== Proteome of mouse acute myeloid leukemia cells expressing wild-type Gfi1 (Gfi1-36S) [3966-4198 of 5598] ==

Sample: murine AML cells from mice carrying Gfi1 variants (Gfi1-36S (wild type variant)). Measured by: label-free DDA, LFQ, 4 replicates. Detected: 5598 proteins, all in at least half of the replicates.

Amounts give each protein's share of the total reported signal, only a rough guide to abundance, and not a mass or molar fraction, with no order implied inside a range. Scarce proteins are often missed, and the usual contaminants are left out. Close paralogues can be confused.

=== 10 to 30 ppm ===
Gene,Protein
Aamdc,Mth938 domain-containing protein
Aars2,"Alanine--tRNA ligase, mitochondrial"
Adprm,Manganese-dependent ADP-ribose/CDP-alcohol diphosphatase
Agap2,"Arf-GAP with GTPase, ANK repeat and PH domain-containing protein 2"
Agpat5,1-acyl-sn-glycerol-3-phosphate acyltransferase epsilon
Aifm2,Ferroptosis suppressor protein 1
Akt2,RAC-beta serine/threonine-protein kinase
Alas1,"5-aminolevulinate synthase, non-specific, mitochondrial"
Alkbh5,RNA demethylase ALKBH5
Alkbh7,"Alpha-ketoglutarate-dependent dioxygenase alkB homolog 7, mitochondrial"
Anapc7,Anaphase-promoting complex subunit 7
Ano10,Anoctamin-10
Ap1s1,AP-1 complex subunit sigma-1A
Ascc2,Activating signal cointegrator 1 complex subunit 2
Asph,Aspartyl/asparaginyl beta-hydroxylase
Atg16l1,Autophagy-related protein 16-1
Atg2a,Autophagy-related protein 2 homolog A
Atp6ap2,Renin receptor
Bard1,BRCA1-associated RING domain protein 1
Bcl10,B-cell lymphoma/leukemia 10
Becn1,Beclin-1
Bet1,BET1 homolog
Birc5,Baculoviral IAP repeat-containing protein 5
Bub1b,Mitotic checkpoint serine/threonine-protein kinase BUB1 beta
Cc2d1a,Coiled-coil and C2 domain-containing protein 1A
Ccdc30,Coiled-coil domain-containing protein 30
Ccr1,C-C chemokine receptor type 1
Cd81,CD81 antigen
Cdan1,Codanin-1
Cdc34,Ubiquitin-conjugating enzyme E2 R1
Cep128,Centrosomal protein of 128 kDa
Cfap20,Cilia- and flagella-associated protein 20
Chchd1,Small ribosomal subunit protein mS37
Chd7,Chromodomain-helicase-DNA-binding protein 7
Chmp3,Charged multivesicular body protein 3
Chtop,Chromatin target of PRMT1 protein
Ciao2a,Cytosolic iron-sulfur assembly component 2A
Cltb,Clathrin light chain B
Cnn3,Calponin-3
Coq6,"Ubiquinone biosynthesis monooxygenase COQ6, mitochondrial"
Cox15,Heme A synthase COX15
Cstf2t,Cleavage stimulation factor subunit 2 tau variant
Ctnna1,Catenin alpha-1
Ctsl,Procathepsin L
Cyb5r1,NADH-cytochrome b5 reductase 1
Cyb5r4,Cytochrome b5 reductase 4
Ddhd2,Triacylglycerol hydrolase DDHD2
Ddx10,Probable ATP-dependent RNA helicase DDX10
Dennd4c,DENN domain-containing protein 4C
Dgcr8,Microprocessor complex subunit DGCR8
Diablo,Diablo IAP-binding mitochondrial protein
Dlgap5,Disks large-associated protein 5
Dnaaf10,Dynein axonemal assembly factor 10
Dnajc24,DnaJ homolog subfamily C member 24
Dpm3,Dolichol-phosphate mannosyltransferase subunit 3
Dsn1,Kinetochore-associated protein DSN1 homolog
Dtd2,D-aminoacyl-tRNA deacylase 2
Ecd,Protein ecdysoneless homolog
Ecsit,"Evolutionarily conserved signaling intermediate in Toll pathway, mitochondrial"
Eif1ax,"Eukaryotic translation initiation factor 1A, X-chromosomal"
Ell,RNA polymerase II elongation factor ELL
Elmo2,Engulfment and cell motility protein 2
Emc2,ER membrane protein complex subunit 2
Engase,Cytosolic endo-beta-N-acetylglucosaminidase
Ero1b,ERO1-like protein beta
Fbxw11/Btrc,F-box/WD repeat-containing protein 11
Fcgr3,"Fc receptor, IgG, low affinity III"
Fn3krp,Ketosamine-3-kinase
Fto,Alpha-ketoglutarate-dependent dioxygenase FTO
Fut8,"Alpha-(1,6)-fucosyltransferase"
Fxn,"Frataxin, mitochondrial"
Gadd45gip1,Large ribosomal subunit protein mL64
Gamt,Guanidinoacetate N-methyltransferase
Gcsh,"Glycine cleavage system H protein, mitochondrial"
Gfm2,"Ribosome-releasing factor 2, mitochondrial"
Gga2,ADP-ribosylation factor-binding protein GGA2
Gins2,DNA replication complex GINS protein PSF2
Git1,ARF GTPase-activating protein GIT1
Golph3,Golgi phosphoprotein 3
Gosr1,Golgi SNAP receptor complex member 1
Gsk3a,Glycogen synthase kinase-3 alpha
Gsk3b,Glycogen synthase kinase-3 beta
Gstm5,Glutathione S-transferase Mu 5
Gtf3c2,General transcription factor 3C polypeptide 2
H2-DMa,H2-M alpha
H2-M3,"Histocompatibility 2, M region locus 3"
Hacd3,Very-long-chain (3R)-3-hydroxyacyl-CoA dehydratase 3
Heatr5a,HEAT repeat-containing protein 5A
Hgsnat,Heparan-alpha-glucosaminide N-acetyltransferase
Hira,Protein HIRA
Hmgxb4,High mobility group protein 2-like 1
Hspa2,Heat shock-related 70 kDa protein 2
Iah1,Isoamyl acetate-hydrolyzing esterase 1 homolog
Ifih1,Interferon-induced helicase C domain-containing protein 1
Imp3,U3 small nucleolar ribonucleoprotein protein IMP3
Inip,SOSS complex subunit C
Inpp1,Inositol polyphosphate 1-phosphatase
Kcmf1,E3 ubiquitin-protein ligase KCMF1
Kdsr,3-ketodihydrosphingosine reductase
Khdc4,KH homology domain-containing protein 4
Kmt2b,Histone-lysine N-methyltransferase 2B
Kpna6,Importin subunit alpha-7
Kti12,Protein KTI12 homolog
Lbh,Protein LBH
Lclat1,Lysocardiolipin acyltransferase 1
Lemd3,Inner nuclear membrane protein Man1
Lsm1,U6 snRNA-associated Sm-like protein LSm1
Ltv1,Protein LTV1 homolog
Mak16,Protein MAK16 homolog
Malt1,Mucosa-associated lymphoid tissue lymphoma translocation protein 1 homolog
Map7d1,MAP7 domain-containing protein 1
Med16,Mediator of RNA polymerase II transcription subunit 16
Med28,Mediator of RNA polymerase II transcription subunit 28
Med9,Mediator of RNA polymerase II transcription subunit 9
Mgmt,Methylated-DNA--protein-cysteine methyltransferase
Mgst2,Microsomal glutathione S-transferase 2
Mob4,MOB-like protein phocein
Mroh1,Maestro heat-like repeat-containing protein family member 1
Mrpl50,Large ribosomal subunit protein mL50
Mta3,Metastasis-associated protein MTA3
Mtch1,Mitochondrial carrier homolog 1
Mtf2,Metal-response element-binding transcription factor 2
Mtmr1,Phosphatidylinositol-3-phosphate phosphatase MTMR1
Mtpap,"Poly(A) RNA polymerase, mitochondrial"
Myom2,Myomesin 2
Naa40,N-alpha-acetyltransferase 40
Ncbp3,Nuclear cap-binding protein subunit 3
Nfrkb,Nuclear factor related to kappa-B-binding protein
Nfyc,Nuclear transcription factor Y subunit gamma
Nipsnap1,Protein NipSnap homolog 1
Nmd3,60S ribosomal export protein NMD3
Nme4,"Nucleoside diphosphate kinase, mitochondrial"
Nrf1,Nuclear respiratory factor 1
Nsmce1,Non-structural maintenance of chromosomes element 1 homolog
Nsrp1,Nuclear speckle splicing regulatory protein 1
Odf2,Outer dense fiber protein 2
Pak1,Serine/threonine-protein kinase PAK 1
Pam16,Mitochondrial import inner membrane translocase subunit TIM16
Parp14,Protein mono-ADP-ribosyltransferase PARP14
Patl1,Protein PAT1 homolog 1
Pbxip1,Pre-B-cell leukemia transcription factor-interacting protein 1
Pdzd8,PDZ domain-containing protein 8
Pfkfb4,"6-phosphofructo-2-kinase/fructose-2,6-bisphosphatase 4"
Pggt1b,Geranylgeranyl transferase type-1 subunit beta
Phax,Phosphorylated adapter RNA export protein
Phf10,PHD finger protein 10
Polr1e,DNA-directed RNA polymerase I subunit RPA49
Polr1g,DNA-directed RNA polymerase I subunit RPA34
Polr3a,DNA-directed RNA polymerase
Pou2f1,"POU domain, class 2, transcription factor 1"
Ppil3,Peptidyl-prolyl cis-trans isomerase-like 3
Prdm2,PR domain zinc finger protein 2
Prkar2a,cAMP-dependent protein kinase type II-alpha regulatory subunit
Prkrip1,PRKR-interacting protein 1
Prpf18,Pre-mRNA-splicing factor 18
Pus7l,Pseudouridylate synthase PUS7L
Q80X32,UPF0461 protein C5orf24 homolog
Qtrt1,Queuine tRNA-ribosyltransferase catalytic subunit 1
Rab43,Ras-related protein Rab-43
Rabgef1,Rab5 GDP/GTP exchange factor
Rad18,E3 ubiquitin-protein ligase RAD18
Ralgapa1,Ral GTPase-activating protein subunit alpha-1
Rapgef6,Rap guanine nucleotide exchange factor (GEF) 6
Rbm34,RNA-binding protein 34
Rcn1,Reticulocalbin-1
Recql,ATP-dependent DNA helicase Q1
Retreg3,Reticulophagy regulator 3
Rexo4,RNA exonuclease 4
Rheb,GTP-binding protein Rheb
Rhob,Rho-related GTP-binding protein RhoB
Rhot1,Mitochondrial Rho GTPase 1
Ring1,E3 ubiquitin-protein ligase RING1
Riok3,Serine/threonine-protein kinase RIO3
Rpf1,Ribosome production factor 1
Rpp25l,Ribonuclease P protein subunit p25-like protein
Rprd1a,Regulation of nuclear pre-mRNA domain-containing protein 1A
Rps19bp1,Active regulator of SIRT1
Rrp15,RRP15-like protein
Rsbn1l,Round spermatid basic protein 1-like
Sap30,Histone deacetylase complex subunit SAP30
Sap30bp,SAP30-binding protein
Scaf1,"Splicing factor, arginine/serine-rich 19"
Sdf4,45 kDa calcium-binding protein
Selenos,Selenoprotein S
Selenot,Thioredoxin reductase-like selenoprotein T
Sh2b2,SH2B adapter protein 2
Sirt5,"NAD-dependent protein deacylase sirtuin-5, mitochondrial"
Sirt7,NAD-dependent protein deacetylase sirtuin-7
Slain2,SLAIN motif-containing protein 2
Slc35c1,GDP-fucose transporter 1
Slc66a3,Solute carrier family 66 member 3
Smg9,Nonsense-mediated mRNA decay factor SMG9
Snip1,Smad nuclear-interacting protein 1
Spout1,28S rRNA (uridine-N(3))-methyltransferase
Ss18,Protein SSXT
Stard5,StAR-related lipid transfer protein 5
Stn1,CST complex subunit STN1
Stx3,Syntaxin-3
Stx6,Syntaxin-6
Sumf2,Inactive C-alpha-formylglycine-generating enzyme 2
Supt4h1a/Supt4h1b,Transcription elongation factor SPT4-A
Tarbp2,RISC-loading complex subunit TARBP2
Tbp/Tbpl2,TATA-box-binding protein
Thg1l,Probable tRNA(His) guanylyltransferase
Thtpa,Thiamine-triphosphatase
Tmem38b,Trimeric intracellular cation channel type B
Tmem9b,Transmembrane protein 9B
Tor2a,Torsin-2A
Trappc10,Trafficking protein particle complex subunit 10
Trappc4,Trafficking protein particle complex subunit 4
Tsc22d2,TSC22 domain family protein 2
Ttc4,Tetratricopeptide repeat protein 4
Ttc9c,Tetratricopeptide repeat protein 9C
Tubgcp4,Gamma-tubulin complex component 4
Txndc15,Thioredoxin domain-containing protein 15
Uimc1,BRCA1-A complex subunit RAP80
Uri1,Unconventional prefoldin RPB5 interactor
Vcam1,Vascular cell adhesion protein 1
Vma21,Vacuolar ATPase assembly integral membrane protein Vma21
Vps13d,Vacuolar protein sorting 13D
Vps72,Vacuolar protein sorting-associated protein 72 homolog
Vsir,V-type immunoglobulin domain-containing suppressor of T-cell activation
Washc3,WASH complex subunit 3
Wdr44,WD repeat-containing protein 44
Wdr6,tRNA (34-2'-O)-methyltransferase regulator WDR6
Wdr76,WD repeat-containing protein 76
Ydjc,Carbohydrate deacetylase
Zdhhc13,Palmitoyltransferase ZDHHC13
Zfp217,Zinc finger protein 217
Zfp825,Zinc finger protein 825
Zfyve26,Zinc finger FYVE domain-containing protein 26
Zmat2,Zinc finger matrin-type protein 2
Znf143/Znf76,Zinc finger protein 143